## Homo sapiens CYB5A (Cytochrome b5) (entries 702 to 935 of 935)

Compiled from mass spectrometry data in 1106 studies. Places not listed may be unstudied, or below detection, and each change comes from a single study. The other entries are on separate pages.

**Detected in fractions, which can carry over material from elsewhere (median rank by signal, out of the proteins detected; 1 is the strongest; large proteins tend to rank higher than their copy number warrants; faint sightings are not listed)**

NGP cells, plasma membrane | no. 1600 of 5500 (1 study)
engineered vascular tissue, soluble extract | no. 2200 of 8100 (1 study)

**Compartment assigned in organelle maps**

endoplasmic reticulum | Flp-In 293 cells, MRC-5 cells, fibroblasts, HFFF2 cells, U2OS cells, liver, HEK293 cells, SGBS adipocytes, THP-1 cells, iNeurons, CFBE41o- cells

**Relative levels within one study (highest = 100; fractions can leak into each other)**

prostate cancer cell lines 100, biliary tract cancer cell lines 97, bone cancer cell lines 77, endometrium cancer cell lines 65, down to thyroid cancer cells 16
hCMEC/D3 cells crude membranes 100, hCMEC/D3 cells plasma membrane 78, HBMEC/ciB cells crude membranes 42, HBMEC/ciB cells plasma membrane 33
SK-BR-3 cells 100, HCC70 cells 82, MCF7 cells 66, HCC1954 cells 62, down to HCC1187 cells 40
HCC1143 cells 100, CAL-51 cells 74, HCC1419 cells 66, T47D cells 57, down to BT-20 cells 38
MDA-MB-468 cells 100, MDA-MB-453 cells 92, SUM185PE cells 72, MDA-MB-231 cells 59, down to HCC2157 cells 44
hepatocytes 100, Kupffer cells 4, hepatic stellate cells 2, liver sinusoidal endothelial cells 1
ACHN cells 100, A-498 cells 66, Caki-1 cells 63, Caki-2 cells 34
MM1 cells 100, SD-1 cells 88, UT-7 cells 65, Mono-Mac-6 cells 58, down to KG-1 cells 4
RPMI-7951 cells 100, G-361 cells 80, SH-4 cells 73, SK-MEL-1 cells 63, down to A375 cells 29
HPB-ALL cells 100, COG-LL-356h cells 87, COG-LL-394h cells 83, NALM-16 cells 77, down to P12-ICHIKAWA cells 22
COR-L24 cells 100, TT cells 35, KYSE-270 cells 25, SU.86.86 cells 21
foreskin fibroblasts 100, embryonic stem cells 78
lung alveoli 100, fibroblastic foci 16, mature scar 15
SK-BR-3 cells membranes 100, Caco-2 cells membranes 63, PNT2 cells membranes 29
fractions of trophectoderm stem cells: nanovesicles 100, whole 34, extracellular vesicles 16
SK-N-AS cells 100, HEK293T cells 74, CAL-33 cells 67, Jurkat cells 31
adipocytes 100, white adipose tissue 70, stromal vascular fraction 12
U2OS cells 100, HEK293T cells 79, RPE1 cells 46, HCT116 cells 31
HuH-6 cells 100, Hep3B cells 94, HepG2 cells 72, PH5CH hepatocytes 71, down to PLC/PRF/5 cells 14
MCF7 cells 100, A431 cells 99, NCI-H1975 cells 77, SK-MEL-147 cells 37, down to BLM cells 4
HPAC cells 100, Panc 10.05 cells 93, MIA PaCa-2 cells 93, PANC-1 cells 66, down to SW1990 cells 29
HepG2 cells 100, LNCaP cells 92, A549 cells 42, MCF7 cells 31, down to Jurkat cells 5
Huh-6 cells 100, Hep3B cells 94, HepG2 cells 72, PH5CH cells 71, down to PLC/PRF/5 cells 14
NBL-S cells 100, SH-SY5Y cells 72, NLF cells 47
GIN8 cells 100, astrocytes 81, GIN28 cells 22, GIN31 cells 14
GIN8 cells membranes 100, GIN31 cells membranes 16, astrocytes membranes 13, GIN28 cells membranes 11
CaOV3 cells 100, JHOC-5 cells 89, IGROV1 cells 61, NIH:OVCAR-3 cells 53, down to SK-OV-3 cells 17
MCF10A cells 100, MDA-MB-231 cells 57, BT-549 cells 3
fractions of HEK293T cells: REEP5-positive ER membrane vesicles 100, microsomes 20, whole 7
fractions of HEK293T cells: SEC61b-positive ER membrane vesicles 100, microsomes 18, whole 7
fractions of MDA-MB-231 cells: motile vesicles 100, blebbisomes 57, large extracellular vesicles 33, small extracellular vesicles 4

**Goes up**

6 Gy irradiation (48 h) vs untreated, in PBRM1 knockout cells, in human 1BR3-hTERT immortalized fibroblasts: 1.4-fold (n=2)
22Rv1 prostate cancer cells vs benign RWPE-1 cells, both in MEM, in human 22Rv1 prostate cancer cells vs human RWPE-1 benign prostate epithelial cells: 2.8-fold (n=3)
BRAF-inhibitor-resistant A375R vs parental A375, both DMSO-treated, in BRAF-inhibitor-resistant human A375R melanoma cells selected with PLX4032 vs human A375 melanoma cells: 1.6-fold (n=4)
PR8 virus with NS1 F103/M106 infection vs mock, in human A549 cells: 1.5-fold (n=6)
MDM2 knockout vs non-targeting control, both infected with SARS-CoV-2, in human A549 lung adenocarcinoma cells expressing ACE2 and H2B-mRFP, infected with SARS-CoV-2: 1.6-fold (n=4)
dexamethasone (1 µM, 48 h) vs untreated, in human A549 lung adenocarcinoma cells: 2.1-fold (n=4)
adipogenic differentiation (14 days) vs undifferentiated, in human bone marrow-derived mesenchymal stromal cells expanded in culture: 5.5-fold (n=5)
0.1% blood spike-in vs no blood, in cerebrospinal fluid from human donors: 39-fold (n=4)
1% blood spike-in vs no blood, in cerebrospinal fluid from human donors: 940-fold (n=4)
48 h after BCR stimulation vs before stimulation, in primary chronic lymphocytic leukemia B cells from peripheral blood of patients, cultured ex vivo: 2.6-fold (n=6)
96 h after BCR stimulation vs before stimulation, in primary chronic lymphocytic leukemia B cells from peripheral blood of patients, cultured ex vivo: 2.3-fold (n=6)
p62 knockdown vs control shRNA, in cultured human cancer cells carrying mutant p53 R273H: 1.7-fold (n=2)
FBL knockdown vs scrambled control, 48 h, in cultured human cells: 1.5-fold (n=3)
FBL knockdown vs scrambled control, 96 h, in cultured human cells: 1.4-fold (n=3)
STM METTL3 inhibitor vs DMSO, in cultured human cells: 1.6-fold (n=4)
doxycycline-induced anti-PRSS35 shRNA vs anti-PRSS35 shRNA without doxycycline (DMSO), in extracellular matrix purified from cultured human dermal fibroblasts with inducible shRNA, treated with sorbitol: 2.2-fold (n=3)
conversion into adipocyte-like cells vs non-converted fibroblasts, in normal human dermal fibroblasts cultured in vitro: 1.6-fold (n=6)
rosiglitazone vs solvent control, in adipocytes differentiated in culture from stromal vascular fraction cells of human subcutaneous adipose tissue: 6.4-fold (n=7)
5 µM FRB44 vs untreated, in patient-derived GNS166 glioma stem cells cultured as adherent neural stem cell cultures: 2.6-fold (n=4)
hydrocortisone (2.75 µM, 48 h) vs vehicle, in human H1944 lung adenocarcinoma cells grown after hormone deprivation: 1.7-fold (n=3)
chronic heat stress 39 °C for 4 days vs 37 °C, wild type, in human HEK293T cells: 1.5-fold (n=3)
TIMMDC1 knockout vs wild type, in human HEK293T cells: 1.6-fold (n=3)
MG132 vs DMSO in cysteine-free medium, in human HEK293T cells: 1.5-fold (n=4)
day 12 of hepatogenic differentiation vs day 0 undifferentiated, in human induced pluripotent stem cells undergoing hepatogenic differentiation: 2.2-fold (n=4)
day 12 of HC3X differentiation vs day 0 undifferentiated, in human induced pluripotent stem cells undergoing hepatogenic differentiation: 3.3-fold (n=4)
day 20 of HC3X differentiation vs day 0 undifferentiated, in human induced pluripotent stem cells undergoing hepatogenic differentiation: 6.7-fold (n=4)
HCMV infection (72 h) vs mock, in wild-type cells, in human HFF-1 foreskin fibroblasts: 1.6-fold (n=4)
PHD2 and GSTP1 double knockout vs control, in human HT29 colorectal cancer cells: 1.6-fold (n=3)
replicative senescence vs proliferative cells, in human IMR90 lung fibroblasts: 1.6-fold (n=4)
replicative senescence vs proliferative, in human IMR90 lung fibroblasts: 1.6-fold (n=4)
induced hepatocytes vs iPSCs, both control, in induced hepatocytes differentiated from human iPSCs in culture vs human induced pluripotent stem cells: 5.1-fold (n=5)
ATG12 knockout vs wild type, in day-12 induced neurons derived from human H9 embryonic stem cells: 1.3-fold (n=4)
9 days of differentiation vs undifferentiated iPSCs, in human iPSC-derived NGN2-induced glial-free excitatory neurons (igNeurons) differentiated from iPSCs: 2.4-fold (n=3)
ATG12 knockout vs wild type, in human H9 embryonic stem cell-derived induced neurons at day 20 of differentiation: 1.4-fold (n=4)
JC polyomavirus infection (day 21) vs mock infection, in small extracellular vesicles from the supernatant of human iPSC-derived astrocytes: 1.8-fold (n=4)
day 60 vs day 5 of maturation, wild type, in human iPSC-derived cardiomyocytes: 2.7-fold (n=3)
day 17 of differentiation vs day 0, in human induced pluripotent stem cells differentiated into keratinocytes in culture: 1.6-fold (n=5)
IFNγ plus LPS (48 h) vs untreated, in macrophages differentiated from human induced pluripotent stem cells: quantified only in M1 IFNγ+LPS (n=3)
IFNγ plus LPS vs IL-4 (48 h), in macrophages differentiated from human induced pluripotent stem cells: quantified only in M1 IFNγ+LPS (n=3)
HSV-1 (MOI 1, 5 days) vs mock infection, in human iPSC-derived (KOLF2.1J) neurons differentiated for 21 days: 1.5-fold (n=3)
day 9 of differentiation vs day 0 iPSCs, in human Ff-I01 iPSCs differentiated into hepatocyte-like cells in 2D culture: 1.4-fold (n=3)
day 11 of differentiation vs day 0 iPSCs, in human Ff-I01 iPSCs differentiated into hepatocyte-like cells in 2D culture: 2.4-fold (n=3)
day 13 of differentiation vs day 0 iPSCs, in human Ff-I01 iPSCs differentiated into hepatocyte-like cells in 2D culture: 4.8-fold (n=3)
day 17 of differentiation vs day 0 iPSCs, in human Ff-I01 iPSCs differentiated into hepatocyte-like cells in 2D culture: 17-fold (n=2)
day 21 of differentiation vs day 0 iPSCs, in human Ff-I01 iPSCs differentiated into hepatocyte-like cells in 2D culture: 16-fold (n=3)
basal-out suspension culture vs Matrigel culture, both in differentiation medium for 6 days, in human jejunal enteroids derived from adult stem cells: 2.5-fold (n=4)
apical-out suspension culture vs Matrigel culture, both in differentiation medium for 6 days, in human jejunal enteroids derived from adult stem cells: 4.5-fold (n=4)
hepatocellular carcinoma vs intrahepatic cholangiocarcinoma on normal liver, in fresh-frozen tumour tissue from patients with liver or bile duct cancers: 8.4-fold (n=6)
LNCaP prostate cancer cells vs benign RWPE-1 cells, both in MEM, in human LNCaP prostate cancer cells vs human RWPE-1 benign prostate epithelial cells: 10-fold (n=3)
10 nM R1881 vs ethanol vehicle, in human LNCaP cells grown in charcoal-stripped serum medium: 1.8-fold (n=3)
day 15 of differentiation vs day 0, wild type, in human LUHMES cells differentiated towards neurons in culture: 1.7-fold (n=3)
CL1-5 cell line vs CL1-0 cell line, in membrane proteins from human lung adenocarcinoma cell lines: 6.6-fold (n=3)
STARD7 shRNA knockdown vs control shRNA, in human MCF7 breast cancer cells: 2-fold (n=3)
cisplatin-resistant vs cisplatin-sensitive, in human MDA-MB-231 triple-negative breast cancer cells: 2.2-fold (n=3)
cisplatin-resistant vs cisplatin-sensitive, in human MDA-MB-231 triple-negative breast cancer cells: 1.6-fold (n=3)
palbociclib (7 days) vs DMSO, in serum-containing medium, in human MDA-MB-231 breast cancer cells: 2-fold (n=2)
palbociclib (7 days) vs DMSO, serum-free medium for the last 24 h, in human MDA-MB-231 breast cancer cells: 2-fold (n=3)
formalin-fixed paraffin-embedded vs fresh frozen preservation, in WHO grade I meningioma tumour tissue from patients: 2.1-fold (n=8)
E14 (1 µM, 18 h) vs DMSO, in human MM.1S multiple myeloma cells: 1.8-fold (n=4)
M1 polarization (LPS + IFN-gamma) vs M2 polarization (IL-4 + IL-13), in in vitro polarized macrophages derived from blood monocytes of healthy donors: 2.1-fold (n=3)
day 120 vs day 40 in hSYN1::dTomato+ neurons, in hSYN1::dTomato-positive cells FACS-sorted from telencephalic organoids grown from human H9 dual reporter stem cells: 1.4-fold (n=3)
RMC-7977 (168 h) vs DMSO, in human PANC-1 pancreatic cancer cells: 1.8-fold (n=3)
day 59 duct-like organoids vs day 13 pancreatic progenitors, in pancreatic cells differentiated in vitro from human embryonic stem cell line HUES8: 1.3-fold (n=3)
5 uM brequinar (24 h) vs DMSO, in human PaTu-8988T pancreatic cancer cells: 1.5-fold (n=3)
long-term zinc treatment vs untreated, in human PC-3 prostate cancer cells: 2.2-fold (n=3)
PC3 prostate cancer cells vs benign RWPE-1 cells, both in MEM, in human PC3 prostate cancer cells vs human RWPE-1 benign prostate epithelial cells: 2.6-fold (n=3)
erythrocytes vs circulating reticulocytes, in human erythrocytes isolated from peripheral blood vs human circulating reticulocytes isolated from peripheral blood: 2.1-fold (n=4)
palbociclib 6 days vs 2 days, in human RPE1 cells arrested in G1 with palbociclib: 1.5-fold (n=3)
palbociclib alone (enlarged) vs palbociclib plus Torin1 for 6 days, in human RPE1 cells arrested in G1 with palbociclib: 1.6-fold (n=3)
8 weeks of endurance training (resting biopsy) vs baseline resting, in vastus lateralis muscle biopsies of sedentary adults with overweight or obesity: 1.6-fold (n=25)
2 days after wounding vs 1 day after wounding, in full-thickness skin biopsies from leg wounds of healthy older adults: 1.5-fold (n=14)
oxaliplatin vs untreated, both with OGT knockdown, in human SW620 colorectal cancer cells: 6-fold (n=3)
day 60 vs day 40, in intact dorsal forebrain-enriched telencephalic organoids grown from human H9 embryonic stem cells: 1.3-fold (n=3)
LPS (100 ng/ml, 24 h) vs untreated, in human THP-1 monocytic cells: 1.6-fold (n=3)
DON vs untreated, in human U937 promonocytic cells: 1.3-fold (n=3)
RAD23B siRNA vs non-targeting control siRNA, in etoposide-induced senescent cells, in human WI-38 fibroblasts made senescent by etoposide treatment: 1.4-fold (n=4)
aging vs control, in human WI-38 fibroblast cells: 3.5-fold

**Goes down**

thalidomide-degrader-resistant vs parental, in human A1847 ovarian cancer cells: 1.6-fold (n=4)
riboflavin-deficient vs 1 µM riboflavin medium, 96 h, in human A375 melanoma cells: 1.6-fold (n=5)
riboflavin-deficient vs 1 µM riboflavin medium, 144 h, in human A375 melanoma cells: 2.1-fold (n=5)
EBV infection (2 days) vs uninfected, in primary B cells isolated from human peripheral blood and cultured: 1.5-fold (n=3)
triple-negative breast tumor vs matched adjacent non-tumor tissue, in surgically resected breast tissue from patients with triple-negative breast cancer: 1.6-fold (n=9)
BT-549 triple-negative breast cancer cells vs non-tumorigenic MCF-10A cells, in human BT-549 breast cancer cells vs human MCF-10A breast epithelial cells: 8.7-fold (n=9)
day 25 vs day 0 of differentiation, in human cerebral organoids derived from stem cells: 1.4-fold (n=4)
day 43 vs day 0 of differentiation, in human cerebral organoids derived from stem cells: 1.6-fold (n=4)
day 70 vs day 0 of differentiation, in human cerebral organoids derived from stem cells: 1.6-fold (n=4)
day 120 vs day 0 of differentiation, in human cerebral organoids derived from stem cells: 1.6-fold (n=4)
colon tumour vs non-tumour mucosa, in extracellular vesicles isolated from the interstitium of human colon tissue: 2.7-fold (n=10)
primary colorectal cancer tumour vs normal colon tissue, in formalin-fixed paraffin-embedded tissue from colorectal cancer patients: 1.7-fold (n=16)
cortical organoids (IDMA medium) vs undifferentiated iPSCs, in 10-week cortical organoids differentiated from human induced pluripotent stem cells vs human induced pluripotent stem cells (UCLiOO017-A-1 line): 1.7-fold (n=3)
Torin vs DMSO, in cultured human cells (FamC set): 1.5-fold (n=4)
60 days of differentiation vs undifferentiated stem cells, in human neocortex-derived neuroepithelial stem cell cultures: 1.5-fold (n=3)
embryoid bodies vs iPSCs, in embryoid bodies differentiated from human hi12 iPSCs vs human hi12 induced pluripotent stem cells: 1.5-fold (n=3)
embryoid body differentiation vs undifferentiated stem cells, in embryoid bodies differentiated from human H9 embryonic stem cells vs human H9 embryonic stem cells: 1.6-fold (n=3)
embryoid body differentiation vs undifferentiated stem cells, in embryoid bodies differentiated from human HS980 embryonic stem cells vs human HS980 embryonic stem cells: 1.3-fold (n=3)
active eosinophilic esophagitis vs controls without active disease, in esophageal biopsies from people: 1.7-fold (n=15)
neoplastic parenchyma vs histologically healthy acinar parenchyma, in microdissected parenchymal regions of pancreas from pancreatic ductal adenocarcinoma patients: 5.4-fold (n=9)
invasive carcinoma vs FOXJ1-negative epithelium, in laser-microdissected epithelial cells from human fallopian tube lesions and high-grade serous carcinoma: 1.9-fold (n=6)
TGFB1 (10 ng/mL, 48 h) vs untreated, in human HCCLM3 hepatocellular carcinoma cells: 1.8-fold (n=3)
BRG1 knockout after 8 months vs early time point, in human HCT116 colorectal cancer cells: 1.7-fold (n=2)
Barth syndrome vs non-failing donors, in left ventricular heart tissue of humans: 1.6-fold (n=13)
MFN2 knockout vs wild type, in human HEK293 cells: 1.5-fold (n=5)
HNF4A DNA-binding domain deletion vs wild type, at day 9, in hepatic progenitor cells (day 9 of differentiation) derived from human embryonic stem cells: 1.9-fold (n=4)
HNF4A DNA-binding domain deletion vs wild type, at day 16, in immature hepatocytes (day 16 of differentiation) derived from human embryonic stem cells: 4.6-fold (n=4)
25 µM mitragynine (24 h) vs DMSO vehicle, in human HT-29 colorectal adenocarcinoma cells: 2-fold (n=5)
50 µM mitragynine (24 h) vs DMSO vehicle, in human HT-29 colorectal adenocarcinoma cells: 1.6-fold (n=5)
ulcer edge vs paired non-involved tissue, in ileal biopsies from patients with Crohn's disease: 2-fold (n=8)
PHLDA1 silencing vs control shRNA, in human IMR-32 neuroblastoma cells stably transduced with shRNA lentivirus: 1.8-fold (n=5)
Ngn2-induced neurons (18 days) vs hiPSCs, in human hiPSC-derived Ngn2-induced neurons vs human hiPSCs: 3.3-fold (n=2)
day 2 vs day 0 of neuronal differentiation, in H9 human embryonic stem cells differentiating into induced neurons by NGN2 induction: 1.3-fold (n=2)
day 4 vs day 0 of neuronal differentiation, in H9 human embryonic stem cells differentiating into induced neurons by NGN2 induction: 2.4-fold (n=2)
day 6 vs day 0 of neuronal differentiation, in H9 human embryonic stem cells differentiating into induced neurons by NGN2 induction: 1.9-fold (n=2)
day 8 vs day 0 of neuronal differentiation, in H9 human embryonic stem cells differentiating into induced neurons by NGN2 induction: 1.5-fold (n=2); this study has 2 more such comparisons
day 7 of neuronal induction vs undifferentiated iPSCs, in human iPSC-derived cells carrying doxycycline-inducible NGN2, cultured feeder-free: 2.3-fold (n=3)
day 14 of neuronal induction vs undifferentiated iPSCs, in human iPSC-derived cells carrying doxycycline-inducible NGN2, cultured feeder-free: 3.5-fold (n=3)
day 60 vs day 5 of maturation, cTnC D65A mutant, in human iPSC-derived cardiomyocytes: 3.2-fold (n=3)
passage 0 vs day 17 of differentiation, in human induced pluripotent stem cells differentiated into keratinocytes in culture: 2-fold (n=5)
day 3 of neuronal differentiation vs undifferentiated iPSCs, in human KOLF2.1J iPSCs differentiated into neurons in culture: quantified only in day 0 (n=5)
chromophobe renal cell carcinoma tumour vs adjacent healthy kidney tissue, in adjacent non-tumour kidney tissue from patients with chromophobe renal cell carcinoma: 6.1-fold (n=10)
polyomavirus BK nephropathy vs stable graft function control, in formalin-fixed paraffin-embedded kidney transplant biopsies from patients: 4.3-fold (n=5, technical repeats)
diabetic kidney disease vs non-diseased kidney, in formalin-fixed paraffin-embedded kidney explant tissue from humans: 1.6-fold (n=5)
day 34 vs day 22 of differentiation, in kidney organoids differentiated from human induced pluripotent stem cells: 1.7-fold (n=3)
hepatocellular carcinoma tumor vs adjacent non-tumor tissue, in liver tissue from patients with hepatocellular carcinoma: 2.5-fold (n=124)
hepatocellular carcinoma tumor vs matched adjacent non-tumor tissue, in liver tissue of hepatocellular carcinoma patients: 2-fold (n=8)
lymphocyte-rich hepatocellular carcinoma vs adjacent normal tissue, in formalin-fixed paraffin-embedded liver tissue from patients with hepatocellular carcinoma: 2.1-fold (n=13)
severe alcohol-related hepatitis vs healthy liver, in RIPA-soluble protein fraction of human liver tissue: 3-fold (n=11)
severe alcohol-related hepatitis vs alcohol-related cirrhosis, in RIPA-soluble protein fraction of human liver tissue: 2.2-fold (n=12)
severe alcohol-related hepatitis vs healthy liver, in RIPA-insoluble protein fraction of human liver tissue: 2.6-fold (n=11)
severe alcohol-related hepatitis vs alcohol-related cirrhosis, in RIPA-insoluble protein fraction of human liver tissue: 2.2-fold (n=11)
lung tumor vs normal tumor-adjacent tissue, in lung tissue of non-small cell lung cancer patients: 3.7-fold (n=25)
fibrotic honeycomb airways vs non-fibrotic control airways, in airway cells laser-microdissected from human lung tissue sections: 2-fold (n=6)
squamous cell carcinoma vs adenocarcinoma, in early-stage non-small cell lung cancer tumours: 1.4-fold (n=32)
TGF-β1 (10 days) vs untreated, in human MCF10A cells: 1.4-fold (n=2)
TR-57 (150 nM, 48 h) vs DMSO vehicle, in human MDA-MB-231 triple-negative breast cancer cells: 3-fold (n=11)
doxycycline-induced CTTN knockdown vs uninduced, in Mel-167 circulating melanoma tumor cell line with doxycycline-inducible CTTN shRNA: 2-fold (n=3)
TGF-beta (24 h) vs unstimulated, in human NCI-H1975 lung carcinoma cells: 2.4-fold (n=3)
neural progenitor cells vs pluripotent stem cells, in neural progenitor cells differentiated from human induced pluripotent stem cells vs human induced pluripotent stem cells: 2-fold (n=6)
day 21 neural stem cells vs day 0 iPSCs, in 3D neural stem cell spheroids derived from human SBAD2 iPSCs by neural induction vs human SBAD2 induced pluripotent stem cells: 2.6-fold (n=5)
radioresistant OE33R vs parental radiosensitive OE33P, in human OE33 oesophageal adenocarcinoma cells: 2.3-fold (n=4)
acinar cell carcinoma vs normal, in formalin-fixed paraffin-embedded pancreas tissue from people: 2.1-fold (n=9)
pancreatoblastoma vs normal, in formalin-fixed paraffin-embedded pancreas tissue from people: 5.1-fold (n=9)
pancreatic ductal adenocarcinoma vs normal, in formalin-fixed paraffin-embedded pancreas tissue from people: 5.5-fold (n=9)
signet ring carcinoma cells vs non-cancerous epithelial cells, in laser-microdissected cells from formalin-fixed prostate tissue of a patient with signet ring cell carcinoma: 5.3-fold (n=3)
48 h after enzymatic dissociation vs undissociated monolayer, in human induced pluripotent stem cell-derived retinal pigment epithelium monolayers: 1.4-fold (n=3)
10 µM TCBPA vs DMSO (8 days), in in vitro differentiated human SGBS adipocytes: 1.7-fold (n=4)
differentiated vs undifferentiated, wild type, in human SH-SY5Y neuroblastoma cells: 1.6-fold (n=3)
1 day vs 0 min of differentiation, in human pluripotent stem cells differentiating into cerebral organoids: 1.3-fold (n=4)
4 days vs 0 min of differentiation, in human pluripotent stem cells differentiating into cerebral organoids: 1.8-fold (n=4)
8 days vs 0 min of differentiation, in human pluripotent stem cells differentiating into cerebral organoids: 1.9-fold (n=4)
MZ1-resistant vs parental, in human SUM159 breast cancer cells: 1.6-fold (n=4)
SW620 vs SW480 cells, in human SW620 colorectal adenocarcinoma cells vs human SW480 colorectal adenocarcinoma cells: 1.6-fold (n=3)
etoposide-resistant WERI-ETOR vs parental WERI-RB1, in human WERI-RB1 retinoblastoma cells: 2.1-fold (n=5)

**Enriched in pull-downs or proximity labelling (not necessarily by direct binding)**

CAR-BirA BioID vs control construct, in streptavidin pull-downs from human 16HBE bronchial epithelial cells: quantified only in CAR-BirA (n=4)
HA-SARS-CoV-2 ORF3 pull-down vs control pull-down, in anti-HA pull-downs from human A549 cells expressing HA-tagged viral proteins: quantified only in SARS2 ORF3 (n=4)
calnexin-HA pull-down vs untagged-cell pull-down, mock-infected, in anti-HA pull-downs of ER-enriched post-mitochondrial fractions from human A549 cells: 3.9-fold (n=6)
anti-PD-L1 proximity biotinylation pull-down vs IgG1 isotype control, in streptavidin pull-downs of surface proximity-biotinylated proteins from human BLM melanoma cells: quantified only in anti-PD-L1 (n=3)
TXNDC15-GFP pull-down vs control IP, in GFP pull-downs from human cultured epithelial cells: quantified only in TXNDC15-GFP IP (n=2)
hydroxylamine-treated (S-palmitoylated protein enrichment) vs no hydroxylamine control, in acyl-biotin exchange streptavidin pull-downs from human HEK293 cells: quantified only in hydroxylamine (n=4)
Strep-tagged ubiquitin pull-down vs empty beads, in Strep-Tactin pull-downs from human HEK293T whole cell extract: 5.8-fold (n=3)
FAM134B BiCAP pull-down vs control vector pull-down, in anti-GFP BiCAP pull-downs from human HEK293T cells co-expressing V1 and V2 constructs: 4-fold (n=3)
FAM134B BiCAP pull-down vs control vector pull-down, both with Torin 1, in anti-GFP BiCAP pull-downs from human HEK293T cells co-expressing V1 and V2 constructs: 4.3-fold (n=3)
GPER1-APEX2 proximity labelling vs APEX2-NES control, in streptavidin pull-downs of biotinylated proteins from human HEK293T cells transiently expressing APEX2 fusion proteins: 6.2-fold (n=3)
GPER1-APEX2 with estradiol vs APEX2-NES control, in streptavidin pull-downs of biotinylated proteins from human HEK293T cells transiently expressing APEX2 fusion proteins: 8.1-fold (n=3)
MCAM-BirA*-HA pull-down vs Lyn11-BirA*-HA pull-down, in BioID streptavidin pull-downs from human melanoma cells: 8.9-fold (n=3)
IFNAR1-TurboID vs Lyn11-GFP-TurboID, both with IFN-α2 for 20 min, in streptavidin pull-downs of biotinylated proteins from human MRC-5/hTERT lung fibroblasts expressing TurboID fusions: quantified only in IFNAR1 20 min (n=3)
IFNAR1-TurboID vs Lyn11-GFP-TurboID, both with IFN-α2 for 60 min, in streptavidin pull-downs of biotinylated proteins from human MRC-5/hTERT lung fibroblasts expressing TurboID fusions: quantified only in IFNAR1 60 min (n=3)
surface biotinylation pull-down vs non-biotinylated control, in KMT2A-rearranged B-cell precursor acute lymphoblastic leukemia patient-derived xenograft cells isolated from spleens of NSG mice: quantified only in Biotinylated (n=11)
PP-2 probe (5 µM) vs null probe (20 µM), in biotin-azide Neutravidin pull-downs of photo-crosslinked probe-labelled proteins from human SJSA-1 cells: 2.9-fold (n=4)

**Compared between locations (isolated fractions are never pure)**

embryonal carcinoma cells vs foreskin fibroblasts, in Homo sapiens: quantified only in Fibroblasts (n=3)
adipocyte-fraction EVs vs stromal vascular fraction EVs, in Homo sapiens extracellular vesicles: 18-fold higher (n=11)
primary adipocytes vs stromal vascular fraction, in Homo sapiens: 8-fold higher (n=7)
milk fat globule membrane fraction vs intact milk fat globules, in washed milk fat globules from human breast milk: 2.4-fold higher (n=12)
immune-enriched vs tumor-enriched cellular neighborhood, in archival FFPE triple-negative breast cancer tissue, laser-microdissected cellular neighborhoods: 2-fold lower (n=4)
CAF secretome vs colorectal cancer cell secretome, in Homo sapiens culture medium: 1.7-fold higher (n=9)
membrane/organelle fraction vs cytosol, resting cells, in Homo sapiens CD4+ T cells: 3.2-fold higher (n=3)
isolated cerebral vessels vs bulk cortical tissue, in cortical brain tissue of healthy adult humans: 5.8-fold higher (n=4)
nucleus vs cytoplasm in mock-infected cells, in Homo sapiens cultured cells: 14-fold lower (n=4)
fibroblastic focus vs adjacent alveoli, in Homo sapiens: 4.7-fold lower (n=6)
fibroblastic foci vs IPF alveoli, in laser-capture microdissected formalin-fixed lung tissue from humans: 7.7-fold lower (n=12)
foreskin fibroblasts vs HS980 embryonic stem cells, in Homo sapiens: 1.7-fold lower (n=3)
HBMEC/ciB vs hCMEC/D3 plasma membrane, in Homo sapiens plasma membrane: 2.3-fold lower (n=3)
HCT116 vs HCT15 cells, both with BSA vehicle, in Homo sapiens: 2.4-fold lower (n=6)
microsomes vs cell lysate, in human HEK293T cells expressing cleavable epitope-tagged REEP5: 2.6-fold higher (n=3)
microsomes vs cell lysate, in human HEK293T cells expressing cleavable epitope-tagged SEC61b: 2.4-fold higher (n=3)
hepatic stellate cells vs hepatocytes, in Homo sapiens: 51-fold lower (n=3)
Huh-7 Lunet hepatoma cells vs HEK293 cells, in Homo sapiens: 1.9-fold higher (n=4)
KURAMOCHI vs NIHOVCAR3 cells, in Homo sapiens: 1.5-fold lower (n=6)
KURAMOCHI vs CAOV3 cells, in Homo sapiens: 2.9-fold lower (n=6)
liver sinusoidal endothelial cells vs hepatocytes, in Homo sapiens: 200-fold lower (n=3)
blood vessels vs alveoli, in laser-microdissected formalin-fixed paraffin-embedded lung sections from people with idiopathic pulmonary fibrosis: 11-fold lower (n=3)
MCF-7 vs HEK293 cells, in Homo sapiens: 3.4-fold higher (n=3)
MoVes vs small EVs, in extracellular vesicles from human MDA-MB-231 breast cancer cells: 23-fold higher (n=3)
ductal organoids vs exocrine tissue, in Homo sapiens: 3.4-fold lower (n=2)
islets vs exocrine tissue, non-pregnant, in Homo sapiens: 3.8-fold lower (n=6)
PC3 vs 22RV1 cells, both vehicle controls in full medium, in Homo sapiens: 2.3-fold lower (n=2)
fibroblast-like synoviocytes vs mesenchymal stromal cells, in Homo sapiens: 1.5-fold higher (n=5)
extruded nanovesicles vs whole cell lysate, in Homo sapiens trophectoderm stem cells: 2.6-fold higher (n=5)
extracellular vesicles vs whole cell lysate, in Homo sapiens trophectoderm stem cells: 2-fold lower (n=6)
visceral vs subcutaneous adipose tissue, in Homo sapiens: 1.6-fold lower (n=32)
whole adipose tissue vs stromal vascular fraction, in Homo sapiens: 5.9-fold higher (n=7)